TOP1MT – DNA topoisomerase I, mitochondrial in Homo sapiens

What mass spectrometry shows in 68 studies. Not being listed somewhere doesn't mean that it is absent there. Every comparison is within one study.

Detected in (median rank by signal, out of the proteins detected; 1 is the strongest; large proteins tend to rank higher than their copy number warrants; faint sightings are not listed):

- SW1463 cells	no. 400 of 8600 (1 study)
- KCNR cells	no. 540 of 8700 (1 study)
- MCF10A cells	no. 510 of 7400 (3 studies, 310 to 4500)
- 2-cell embryo	no. 570 of 6100 (1 study)
- cortical plate	no. 430 of 2600 (1 study)
- MAST109 cells	no. 810 of 8700 (1 study)
- blastocyst	no. 680 of 5800 (1 study)
- germinal vesicle oocytes	no. 810 of 6000 (1 study)
- ventricular zone	no. 530 of 2600 (1 study)
- Mast97 cells	no. 1000 of 8700 (1 study)
- SEM cells	no. 1200 of 8100 (1 study)
- endothelial cells	no. 470 of 1000 (1 study)
- PSN1 cells	no. 1700 of 8900 (1 study)
- aortic smooth muscle cells	no. 1700 of 5300 (1 study)
- neuroepithelial stem cells	no. 1300 of 3200 (1 study)
- MO3.13 cells	no. 960 of 1700 (1 study)
- ACH-3P cells	no. 1300 of 2600 (1 study)
- Hs 578T cells	no. 2100 of 5800 (1 study)
- pancreatic cancer cells	no. 2300 of 6300 (1 study)
- differentiated neurons	no. 1700 of 3200 (1 study)
- T-REx-293 cells	no. 2900 of 8900 (1 study)
- peripheral blood leukocytes	no. 2100 of 4100 (1 study)
- A375R cells	no. 2700 of 5600 (1 study)
- SW620 cells	no. 3000 of 6500 (1 study)
- T cells	no. 2600 of 4400 (1 study)
- A549 cells	no. 3600 of 8100 (5 studies, 870 to 4800)
- U2OS cells	no. 3900 of 8700 (3 studies, 1200 to 5300)
- MDA-MB-231 cells	no. 4100 of 9400 (1 study)
- PANC-1 cells	no. 3900 of 8400 (1 study)
- SW480 cells	no. 3900 of 8000 (2 studies, 3300 to 4400)
- UM-UC-3 cells	no. 3300 of 5200 (1 study)
- OE33 cells	no. 3400 of 5500 (1 study)
- colon cancer cells	no. 3700 of 6100 (1 study)
- cultured cancer cells	no. 4400 of 8300 (1 study)
- LNCaP cells	no. 3900 of 6300 (1 study)
- liver metastasis	no. 4200 of 7000 (1 study)
- colorectal cancer organoids	no. 4100 of 6400 (1 study)
- KYSE-270 cells	no. 4800 of 8300 (1 study)
- RKO cells	no. 4500 of 7000 (1 study)
- LS180 cells	no. 5600 of 11000 (1 study)
- HAP1 cells	no. 4300 of 6400 (1 study)
- JJN-3 cells	no. 5300 of 8400 (1 study)
- Merkel cell carcinoma xenograft tumor (Homo sapiens with Mus musculus)	no. 6000 of 11000 (1 study)
- BT-20 cells	no. 5700 of 8100 (1 study)
- embryoid bodies	no. 6200 of 9500 (1 study)
- colorectal tumor	no. 6500 of 10000 (1 study)
- iPSC-derived cardiomyocytes	no. 7300 of 11000 (1 study)

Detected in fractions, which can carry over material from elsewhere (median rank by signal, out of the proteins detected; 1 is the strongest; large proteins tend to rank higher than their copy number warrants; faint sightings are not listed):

- Jurkat cells, extracellular vesicles	no. 320 of 1600 (1 study)

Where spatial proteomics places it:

- mitochondrion	Flp-In 293 cells, HEK293 cells
- nucleus (UniProt gives mitochondrion)	NCI-H727 cells
- cytosol, including cytoskeleton (UniProt gives mitochondrion)	NCI-H322 cells

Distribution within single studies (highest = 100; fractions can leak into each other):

- HCC1143 cells 100, BT-20 cells 89, MCF7 cells 77, CAL-51 cells 71, down to MDA-MB-157 cells 40
- TANOUE cells 100, SUP-B15 cells 86, MN-60 cells 82, MOLT-3 cells 80, down to TALL-104 cells 23
- stromal vascular fraction 100, white adipose tissue 24
- fractions of HEK293T cells: whole 100, microsomes 92, SEC61b-positive ER membrane vesicles 44

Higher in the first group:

- differentiated polarized monolayers of human ARPE-19 cells | LPS (24 h) vs untreated | 1.4x (n=3)
- primary human brain astrocytes cultured from healthy cortical tissue | SARS-CoV-2 infection vs mock | 3.6x (n=3)
- FACS-sorted erythroid cells from in vitro differentiation of human CD34+ hematopoietic stem and progenitor cells | orthochromatic stage vs polychromatophilic stage | 1.9x (n=4)
- human U251 glioblastoma cells under continuous temozolomide treatment | temozolomide for 3 days vs untreated | 1.7x (n=5)
- human U251 glioblastoma cells under continuous temozolomide treatment | temozolomide for 6 days vs untreated | 2x (n=5)
- human U251 glioblastoma cells under continuous temozolomide treatment | temozolomide for 10 days vs untreated | 1.7x (n=5)

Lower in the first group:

- human ASC/TERT1 adipose-derived mesenchymal stem cells carrying an empty vector | osteogenic induction for 14 days vs growth medium (day 0), mock control cells | 1.6x (n=3)
- cultured human cells (FamB set) | Torin vs DMSO | 1.3x (n=4)
- human GSC456 glioblastoma stem cells | YRDC knockdown vs control knockdown, both in high threonine medium | 2.2x (n=4)
- human HCT116 colorectal cancer cells | BRG1 knockout after 8 months vs early time point | 1.9x (n=2)
- human HEK293T cells | MLN4924 (2 µM, 24 h) vs DMSO | 1.6x (n=3)
- human MCF10A cells | TGF-β1 (10 days) vs untreated | 1.4x (n=2)
- human NCI-H1944 lung adenocarcinoma cells | IFN-γ (48 h) vs no IFN-γ, both with PTP4A1 siRNA | 1.4x (n=3)
- human PANC-1 pancreatic cancer cells | RMC-7977 (168 h) vs DMSO | 2.1x (n=3)
- human SW1222 colorectal cancer cells | hypoxia vs normoxia, both at pH 6.4 | 1.8x (n=3)
- human SW1222 colorectal cancer cells | acidic pH 6.4 vs pH 7.4, both in hypoxia | 1.7x (n=3)
- human naive pluripotent stem cells differentiated in 2D culture toward trophectoderm | 2% DMSO vs N2B27 medium without DMSO | 2x

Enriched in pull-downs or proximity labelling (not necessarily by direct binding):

- streptavidin pull-downs of biotinylated proteins from human RKO cells expressing TurboID-TRIM52 vs streptavidin pull-downs of biotinylated proteins from human RKO cells expressing TurboID-EGFP | TurboID-TRIM52 pull-down vs TurboID-EGFP pull-down, both with epoxomicin | quantified only in TRIM52 epoxomicin (n=3)

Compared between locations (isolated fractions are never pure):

- Homo sapiens | primary adipocytes vs stromal vascular fraction | 1.9x lower (n=7)
- Homo sapiens | whole adipose tissue vs stromal vascular fraction | 4x lower (n=7)

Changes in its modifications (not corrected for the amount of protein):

- T472 phosphorylation (Q969P6): human Jurkat T cells | activation for 15 min vs unstimulated | 2x lower (n=3)
- T472 phosphorylation (Q969P6): human Jurkat T cells | activation for 18 h vs unstimulated | 2.3x lower (n=3)